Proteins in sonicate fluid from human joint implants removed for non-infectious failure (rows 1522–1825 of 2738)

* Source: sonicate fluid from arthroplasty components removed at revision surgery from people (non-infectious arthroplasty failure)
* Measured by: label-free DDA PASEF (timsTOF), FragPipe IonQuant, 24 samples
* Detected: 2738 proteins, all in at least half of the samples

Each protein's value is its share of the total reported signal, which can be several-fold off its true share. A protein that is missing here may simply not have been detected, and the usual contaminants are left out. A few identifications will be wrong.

Disabled homolog 2 (DAB2): 21 ppm; AP-3 complex subunit mu-1 (AP3M1): 21 ppm; NADH dehydrogenase [ubiquinone] 1 beta subcomplex subunit 4 (NDUFB4): 21 ppm; DnaJ homolog subfamily B member 1 (DNAJB1): 21 ppm; Glutathione S-transferase Mu 1 (GSTM1): 21 ppm; Cullin-2 (CUL2): 21 ppm; Peptidyl-prolyl cis-trans isomerase FKBP4 (FKBP4): 21 ppm; HIG1 domain family member 1A, mitochondrial (HIGD1A): 21 ppm; Eukaryotic translation initiation factor 4B (EIF4B): 21 ppm; Ena/VASP-like protein (EVL): 21 ppm; ELAV-like protein 1 (ELAVL1): 21 ppm; Meteorin-like protein (METRNL): 21 ppm; Programmed cell death protein 6 (PDCD6): 21 ppm; Transportin-1 (TNPO1): 21 ppm.
Vesicle-associated membrane protein 8 (VAMP8): 21 ppm; Extracellular matrix protein 2 (ECM2): 21 ppm; E3 UFM1-protein ligase 1 (UFL1): 21 ppm; Immunoglobulin kappa variable 3D-20 (IGKV3D-20): 21 ppm; Activator of 90 kDa heat shock protein ATPase homolog 1 (AHSA1): 21 ppm; High affinity immunoglobulin epsilon receptor subunit gamma (FCER1G): 21 ppm; Heat shock protein 75 kDa, mitochondrial (TRAP1): 21 ppm; Tissue alpha-L-fucosidase (FUCA1): 21 ppm; Selenoprotein P (SELENOP): 21 ppm; Serine/threonine-protein kinase OSR1 (OXSR1): 21 ppm; Microtubule-associated protein 4 (MAP4): 21 ppm; Fumarylacetoacetase (FAH): 21 ppm; RNA-binding protein 8A (RBM8A): 21 ppm; Heterogeneous nuclear ribonucleoprotein A0 (HNRNPA0): 21 ppm.
Immunoglobulin heavy variable 3-72 (IGHV3-72): 21 ppm; Short-chain specific acyl-CoA dehydrogenase, mitochondrial (ACADS): 21 ppm; Tubulin alpha-3C chain (TUBA3C): 21 ppm; RNA-binding protein 14 (RBM14): 21 ppm; Rabankyrin-5 (ANKFY1): 21 ppm; Medium-chain acyl-CoA ligase ACSF2, mitochondrial (ACSF2): 21 ppm; Cell surface glycoprotein MUC18 (MCAM): 20 ppm; Lysosomal protective protein (CTSA): 20 ppm; Latent-transforming growth factor beta-binding protein 2 (LTBP2): 20 ppm; Protein SEC13 homolog (SEC13): 20 ppm; Microfibril-associated glycoprotein 4 (MFAP4): 20 ppm; Beta-arrestin-2 (ARRB2): 20 ppm; TAR DNA-binding protein 43 (TARDBP): 20 ppm; CDGSH iron-sulfur domain-containing protein 2 (CISD2): 20 ppm.
Eukaryotic translation initiation factor 6 (EIF6): 20 ppm; Serine palmitoyltransferase 2 (SPTLC2): 20 ppm; Uncharacterized protein C18orf63 (C18orf63): 20 ppm; Proteasome subunit beta type-7 (PSMB7): 20 ppm; OCIA domain-containing protein 1 (OCIAD1): 20 ppm; HLA class II histocompatibility antigen, DP beta 1 chain (HLA-DPB1): 20 ppm; MOB kinase activator 1B (MOB1B): 20 ppm; Methyl-CpG-binding protein 2 (MECP2): 20 ppm; Cleavage and polyadenylation specificity factor subunit 5 (NUDT21): 20 ppm; Ribonuclease T2 (RNASET2): 20 ppm; Chromodomain-helicase-DNA-binding protein 4 (CHD4): 20 ppm; Eukaryotic translation initiation factor 3 subunit H (EIF3H): 20 ppm; Metastasis-associated protein MTA2 (MTA2): 20 ppm; Eukaryotic translation initiation factor 3 subunit F (EIF3F): 20 ppm.
Platelet-derived growth factor receptor beta (PDGFRB): 20 ppm; Serine/threonine-protein kinase 26 (STK26): 20 ppm; Lambda-crystallin homolog (CRYL1): 20 ppm; Protein DDI1 homolog 2 (DDI2): 20 ppm; Ras-related protein Rab-18 (RAB18): 20 ppm; L-amino-acid oxidase (IL4I1): 20 ppm; Prostaglandin reductase 1 (PTGR1): 20 ppm; Importin-9 (IPO9): 20 ppm; NADH dehydrogenase [ubiquinone] 1 alpha subcomplex subunit 10, mitochondrial (NDUFA10): 20 ppm; Unconventional myosin-IXb (MYO9B): 20 ppm; Omega-amidase NIT2 (NIT2): 20 ppm; Ras-related protein Rab-8B (RAB8B): 20 ppm; Acidic leucine-rich nuclear phosphoprotein 32 family member E (ANP32E): 20 ppm; Persulfide dioxygenase ETHE1, mitochondrial (ETHE1): 20 ppm.
Transmembrane protein 205 (TMEM205): 19 ppm; Ras-related protein Rab-5B (RAB5B): 19 ppm; Serine/arginine-rich splicing factor 6 (SRSF6): 19 ppm; Attractin (ATRN): 19 ppm; Large ribosomal subunit protein eL36 (RPL36): 19 ppm; Endoplasmic reticulum-Golgi intermediate compartment protein 1 (ERGIC1): 19 ppm; Glucosamine-6-phosphate deaminase 1 (GNPDA1): 19 ppm; Constitutive coactivator of PPAR-gamma-like protein 1 (FAM120A): 19 ppm; Poly(U)-binding-splicing factor PUF60 (PUF60): 19 ppm; Lysophosphatidylserine lipase ABHD12 (ABHD12): 19 ppm; Titin (TTN): 19 ppm; Probable non-functional immunoglobulin heavy variable 3-35 (IGHV3-35): 19 ppm; Stabilin-1 (STAB1): 19 ppm; Calcium-dependent secretion activator 2 (CADPS2): 19 ppm.
Thyroid hormone receptor-associated protein 3 (THRAP3): 19 ppm; Histidine--tRNA ligase, cytoplasmic (HARS1): 19 ppm; SUMO-activating enzyme subunit 1 (SAE1): 19 ppm; Succinyl-CoA:3-ketoacid coenzyme A transferase 1, mitochondrial (OXCT1): 19 ppm; Ribonuclease pancreatic (RNASE1): 19 ppm; Apolipoprotein(a) (LPA): 19 ppm; Acyl-protein thioesterase 1 (LYPLA1): 19 ppm; DnaJ homolog subfamily A member 1 (DNAJA1): 19 ppm; Apolipoprotein L2 (APOL2): 19 ppm; Lysosomal alpha-mannosidase (MAN2B1): 19 ppm; Protein S100-A13 (S100A13): 19 ppm; Ubiquitin-conjugating enzyme E2 D3 (UBE2D3): 19 ppm; F-box only protein 7 (FBXO7): 19 ppm; BRO1 domain-containing protein BROX (BROX): 19 ppm.
Ras-related protein Rab-13 (RAB13): 19 ppm; Proteasome subunit beta type-10 (PSMB10): 19 ppm; Complement C1r subcomponent-like protein (C1RL): 19 ppm; Far upstream element-binding protein 1 (FUBP1): 19 ppm; Integrin beta-5 (ITGB5): 19 ppm; Cytochrome b-245 chaperone 1 (CYBC1): 18 ppm; Immunoglobulin kappa variable 1-16 (IGKV1-16): 18 ppm; Carboxypeptidase N catalytic chain (CPN1): 18 ppm; Large ribosomal subunit protein eL43 (RPL37A): 18 ppm; Mannose-P-dolichol utilization defect 1 protein (MPDU1): 18 ppm; Protein disulfide-isomerase A5 (PDIA5): 18 ppm; Immunoglobulin heavy variable 1-46 (IGHV1-46): 18 ppm; NADH dehydrogenase [ubiquinone] 1 alpha subcomplex subunit 6 (NDUFA6): 18 ppm; 26S proteasome non-ATPase regulatory subunit 8 (PSMD8): 18 ppm.
WASH complex subunit 2C (WASHC2C): 18 ppm; Glutathione hydrolase 5 proenzyme (GGT5): 18 ppm; Phosphatidylinositol transfer protein alpha isoform (PITPNA): 18 ppm; Alkaline phosphatase, tissue-nonspecific isozyme (ALPL): 18 ppm; Vacuolar protein sorting-associated protein VTA1 homolog (VTA1): 18 ppm; Isocitrate dehydrogenase [NAD] subunit beta, mitochondrial (IDH3B): 18 ppm; Early endosome antigen 1 (EEA1): 18 ppm; Mitochondrial inner membrane m-AAA protease component AFG3L2 (AFG3L2): 18 ppm; Phosphoribosyl pyrophosphate synthase-associated protein 2 (PRPSAP2): 18 ppm; Erlin-1 (ERLIN1): 18 ppm; SRA stem-loop-interacting RNA-binding protein, mitochondrial (SLIRP): 18 ppm; 5-hydroxymethyl-dUMP N-hydrolase (DNPH1): 18 ppm; mRNA turnover protein 4 homolog (MRTO4): 18 ppm; Prostaglandin E synthase 2 (PTGES2): 18 ppm.
Vesicle transport protein GOT1B (GOLT1B): 18 ppm; Palmitoyl-protein thioesterase ABHD10, mitochondrial (ABHD10): 18 ppm; Alpha-ketoglutarate dehydrogenase component 4 (KGD4): 18 ppm; Microsomal glutathione S-transferase 2 (MGST2): 18 ppm; Sorting nexin-9 (SNX9): 18 ppm; Ethylmalonyl-CoA decarboxylase (ECHDC1): 18 ppm; Platelet endothelial cell adhesion molecule (PECAM1): 18 ppm; Deoxyribose-phosphate aldolase (DERA): 18 ppm; Threonine--tRNA ligase 1, cytoplasmic (TARS1): 18 ppm; RNA-binding protein 39 (RBM39): 18 ppm; Galactokinase (GALK1): 18 ppm; Glutaminase kidney isoform, mitochondrial (GLS): 18 ppm; Phospholipid hydroperoxide glutathione peroxidase GPX4 (GPX4): 18 ppm; Nidogen-1 (NID1): 18 ppm.
Immunoglobulin heavy variable 3-74 (IGHV3-74): 18 ppm; Calcium-binding protein 39 (CAB39): 18 ppm; Insulin-like growth factor-binding protein 3 (IGFBP3): 17 ppm; Inactive C-alpha-formylglycine-generating enzyme 2 (SUMF2): 17 ppm; Glycylpeptide N-tetradecanoyltransferase 1 (NMT1): 17 ppm; Plexin-D1 (PLXND1): 17 ppm; Gasdermin-E (GSDME): 17 ppm; Peroxidasin homolog (PXDN): 17 ppm; Src substrate cortactin (CTTN): 17 ppm; CD63 antigen (CD63): 17 ppm; Acetyl-CoA acetyltransferase, cytosolic (ACAT2): 17 ppm; U2 small nuclear ribonucleoprotein B'' (SNRPB2): 17 ppm; Aspartate--tRNA ligase, mitochondrial (DARS2): 17 ppm; Collagen alpha-2(V) chain (COL5A2): 17 ppm.
Sequestosome-1 (SQSTM1): 17 ppm; Integrin alpha-1 (ITGA1): 17 ppm; Beta-parvin (PARVB): 17 ppm; TBC1 domain family member 2A (TBC1D2): 17 ppm; Ubiquitin carboxyl-terminal hydrolase 15 (USP15): 17 ppm; UV excision repair protein RAD23 homolog A (RAD23A): 17 ppm; Glutamate--cysteine ligase regulatory subunit (GCLM): 17 ppm; Complement factor H-related protein 2 (CFHR2): 17 ppm; THO complex subunit 4 (ALYREF): 17 ppm; Cartilage-associated protein (CRTAP): 17 ppm; Protein FAM3C (FAM3C): 17 ppm; Actin, aortic smooth muscle (ACTA2): 17 ppm; Pre-mRNA-processing factor 19 (PRPF19): 17 ppm; AMP deaminase 3 (AMPD3): 17 ppm.
Ras-related protein Ral-A (RALA): 17 ppm; COP9 signalosome complex subunit 1 (GPS1): 17 ppm; Guanine nucleotide-binding protein subunit beta-4 (GNB4): 17 ppm; Translocation protein SEC62 (SEC62): 17 ppm; Pyrroline-5-carboxylate reductase 3 (PYCR3): 17 ppm; Major facilitator superfamily domain-containing protein 10 (MFSD10): 17 ppm; Mitochondrial pyruvate carrier 2 (MPC2): 17 ppm; Mitochondrial fission 1 protein (FIS1): 17 ppm; Plexin-B2 (PLXNB2): 17 ppm; Adiponectin (ADIPOQ): 17 ppm; Arachidonate 5-lipoxygenase-activating protein (ALOX5AP): 16 ppm; Apoptotic chromatin condensation inducer in the nucleus (ACIN1): 16 ppm; Arf-GAP with coiled-coil, ANK repeat and PH domain-containing protein 1 (ACAP1): 16 ppm; Leucine-rich repeat-containing protein 47 (LRRC47): 16 ppm.
Tumor necrosis factor alpha-induced protein 8 (TNFAIP8): 16 ppm; Tumor necrosis factor-inducible gene 6 protein (TNFAIP6): 16 ppm; Probable non-functional immunoglobulin heavy variable 3-38 (IGHV3-38): 16 ppm; Proteasomal ubiquitin receptor ADRM1 (ADRM1): 16 ppm; Bifunctional 3'-phosphoadenosine 5'-phosphosulfate synthase 2 (PAPSS2): 16 ppm; Bifunctional 3'-phosphoadenosine 5'-phosphosulfate synthase 1 (PAPSS1): 16 ppm; Arf-GAP with Rho-GAP domain, ANK repeat and PH domain-containing protein 1 (ARAP1): 16 ppm; Triokinase/FMN cyclase (TKFC): 16 ppm; Sex hormone-binding globulin (SHBG): 16 ppm; ATP synthase F(0) complex subunit e, mitochondrial (ATP5ME): 16 ppm; Protein mago nashi homolog 2 (MAGOHB): 16 ppm; Vitamin K-dependent protein Z (PROZ): 16 ppm; Nuclear pore membrane glycoprotein 210 (NUP210): 16 ppm; Integrin-binding sialoprotein (IBSP): 16 ppm.
Phosphoacetylglucosamine mutase (PGM3): 16 ppm; COP9 signalosome complex subunit 5 (COPS5): 16 ppm; Protein CDV3 homolog (CDV3): 16 ppm; Thiosulfate sulfurtransferase (TST): 16 ppm; Mast cell carboxypeptidase A (CPA3): 16 ppm; Transmembrane 9 superfamily member 3 (TM9SF3): 16 ppm; Signal transducer and activator of transcription 6 (STAT6): 16 ppm; Protein THEMIS2 (THEMIS2): 16 ppm; Renin receptor (ATP6AP2): 16 ppm; CD166 antigen (ALCAM): 16 ppm; Enoyl-CoA delta isomerase 1, mitochondrial (ECI1): 16 ppm; Lysosomal Pro-X carboxypeptidase (PRCP): 16 ppm; Apoptosis-associated speck-like protein containing a CARD (PYCARD): 16 ppm; Serum paraoxonase/arylesterase 2 (PON2): 16 ppm.
Protein TFG (TFG): 16 ppm; BolA-like protein 2 (BOLA2): 16 ppm; Target of Myb1 membrane trafficking protein (TOM1): 15 ppm; Proteasome subunit beta type-9 (PSMB9): 15 ppm; Eukaryotic translation initiation factor 1A, X-chromosomal (EIF1AX): 15 ppm; Lysophosphatidylcholine acyltransferase 2 (LPCAT2): 15 ppm; 3-mercaptopyruvate sulfurtransferase (MPST): 15 ppm; [F-actin]-monooxygenase MICAL1 (MICAL1): 15 ppm; GTPase KRas (KRAS): 15 ppm; Guanine nucleotide-binding protein G(q) subunit alpha (GNAQ): 15 ppm; Procathepsin L (CTSL): 15 ppm; Peptidyl-tRNA hydrolase 2, mitochondrial (PTRH2): 15 ppm; Thioredoxin-related transmembrane protein 4 (TMX4): 15 ppm; Stimulator of interferon genes protein (STING1): 15 ppm.
Serrate RNA effector molecule homolog (SRRT): 15 ppm; Protein argonaute-2 (AGO2): 15 ppm; Hippocalcin-like protein 1 (HPCAL1): 15 ppm; Tubulin-folding cofactor B (TBCB): 15 ppm; Splicing factor 3A subunit 1 (SF3A1): 15 ppm; WASH complex subunit 5 (WASHC5): 15 ppm; Chymase (CMA1): 15 ppm; Chaperone Ric-8A (RIC8A): 15 ppm; Protein disulfide-isomerase TMX3 (TMX3): 15 ppm; Tyrosine-protein phosphatase non-receptor type substrate 1 (SIRPA): 15 ppm; ATP synthase F(1) complex subunit epsilon, mitochondrial (ATP5F1E): 15 ppm; Carbonic anhydrase 3 (CA3): 15 ppm; V-set and immunoglobulin domain-containing protein 4 (VSIG4): 15 ppm; SH3 domain-containing kinase-binding protein 1 (SH3KBP1): 15 ppm.
Lipoprotein lipase (LPL): 15 ppm; von Willebrand factor A domain-containing protein 5A (VWA5A): 15 ppm; Trifunctional purine biosynthetic protein adenosine-3 (GART): 15 ppm; Phosphatidylinositol 4-kinase type 2-alpha (PI4K2A): 15 ppm; Ribosyldihydronicotinamide dehydrogenase [quinone] (NQO2): 15 ppm; Endoglin (ENG): 15 ppm; Intermembrane lipid transfer protein VPS13C (VPS13C): 15 ppm; Enhancer of rudimentary homolog (ERH): 15 ppm; Spondin-2 (SPON2): 15 ppm; Aldehyde dehydrogenase X, mitochondrial (ALDH1B1): 15 ppm; Exportin-7 (XPO7): 15 ppm; Phosphoribosyl pyrophosphate synthase-associated protein 1 (PRPSAP1): 15 ppm; GTPase IMAP family member 4 (GIMAP4): 15 ppm; Hydroxymethylglutaryl-CoA lyase, mitochondrial (HMGCL): 15 ppm.
Palladin (PALLD): 15 ppm; C-Jun-amino-terminal kinase-interacting protein 4 (SPAG9): 14 ppm; Caprin-1 (CAPRIN1): 14 ppm; WASH complex subunit 4 (WASHC4): 14 ppm; Immunoglobulin kappa joining 1 (IGKJ1): 14 ppm; Methylmalonate-semialdehyde/malonate-semialdehyde dehydrogenase [acylating], mitochondrial (ALDH6A1): 14 ppm; Hemicentin-1 (HMCN1): 14 ppm; Perilipin-2 (PLIN2): 14 ppm; Farnesyl pyrophosphate synthase (FDPS): 14 ppm; Tapasin (TAPBP): 14 ppm; Type-1 angiotensin II receptor-associated protein (AGTRAP): 14 ppm; V-type proton ATPase subunit S1 (ATP6AP1): 14 ppm; Mannose-1-phosphate guanylyltransferase catalytic subunit beta (GMPPB): 14 ppm; Probable ATP-dependent RNA helicase DDX6 (DDX6): 14 ppm.
UBX domain-containing protein 4 (UBXN4): 14 ppm; Spermidine synthase (SRM): 14 ppm; Hyaluronan and proteoglycan link protein 1 (HAPLN1): 14 ppm; Glutathione S-transferase Mu 3 (GSTM3): 14 ppm; Mitogen-activated protein kinase kinase kinase kinase 4 (MAP4K4): 14 ppm; LIM and senescent cell antigen-like-containing domain protein 1 (LIMS1): 14 ppm; Interferon-induced GTP-binding protein Mx1 (MX1): 14 ppm; Equilibrative nucleobase transporter 1 (SLC43A3): 14 ppm; Ornithine aminotransferase, mitochondrial (OAT): 14 ppm; ATP-dependent 6-phosphofructokinase, muscle type (PFKM): 14 ppm; Uroporphyrinogen decarboxylase (UROD): 14 ppm; Golgi reassembly-stacking protein 2 (GORASP2): 14 ppm; Glia-derived nexin (SERPINE2): 14 ppm; CB1 cannabinoid receptor-interacting protein 1 (CNRIP1): 14 ppm.
ATPase family AAA domain-containing protein 3A (ATAD3A): 14 ppm; Serine/threonine-protein kinase 4 (STK4): 14 ppm; ER membrane protein complex subunit 1 (EMC1): 14 ppm; NADH dehydrogenase [ubiquinone] 1 alpha subcomplex subunit 8 (NDUFA8): 14 ppm; Enolase-phosphatase E1 (ENOPH1): 14 ppm; GTPase-activating protein and VPS9 domain-containing protein 1 (GAPVD1): 14 ppm; NADH dehydrogenase [ubiquinone] iron-sulfur protein 8, mitochondrial (NDUFS8): 14 ppm; Golgi resident protein GCP60 (ACBD3): 14 ppm; Cholinesterase (BCHE): 13 ppm; Cytochrome b5 type B (CYB5B): 13 ppm; Xaa-Pro aminopeptidase 1 (XPNPEP1): 13 ppm; NADH dehydrogenase [ubiquinone] 1 alpha subcomplex subunit 2 (NDUFA2): 13 ppm; Microfibrillar-associated protein 2 (MFAP2): 13 ppm; Acidic leucine-rich nuclear phosphoprotein 32 family member A (ANP32A): 13 ppm.
Glutamine--fructose-6-phosphate aminotransferase [isomerizing] 2 (GFPT2): 13 ppm; Ragulator complex protein LAMTOR2 (LAMTOR2): 13 ppm; Erlin-2 (ERLIN2): 13 ppm; RNA-binding protein 25 (RBM25): 13 ppm; Protein arginine N-methyltransferase 1 (PRMT1): 13 ppm; Endonuclease domain-containing 1 protein (ENDOD1): 13 ppm; Nuclear migration protein nudC (NUDC): 13 ppm; Tubulin--tyrosine ligase-like protein 12 (TTLL12): 13 ppm; Signal recognition particle subunit SRP68 (SRP68): 13 ppm; Putative lipid scramblase CLPTM1 (CLPTM1): 13 ppm.